Pou4f2 (POU domain, class 4, transcription factor 2) in Mus musculus

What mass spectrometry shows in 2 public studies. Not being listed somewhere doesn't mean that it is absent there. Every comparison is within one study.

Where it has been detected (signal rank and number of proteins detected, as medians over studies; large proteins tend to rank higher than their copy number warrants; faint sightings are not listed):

- spinal cord | no. 4700 of 6900 (1 study)

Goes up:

- CYLD-deficient vs wild-type, day 4 of reprogramming — mouse embryonic fibroblasts and early iPSC colonies during reprogramming with Yamanaka factors — 1.7× (n=3)
- day 3 vs day 0 of reprogramming, wild-type — mouse embryonic fibroblasts and early iPSC colonies during reprogramming with Yamanaka factors — quantified only in WT day 3 (n=3)
- day 3 vs day 0 of reprogramming, CYLD-deficient — mouse embryonic fibroblasts and early iPSC colonies during reprogramming with Yamanaka factors — quantified only in KO day 3 (n=3)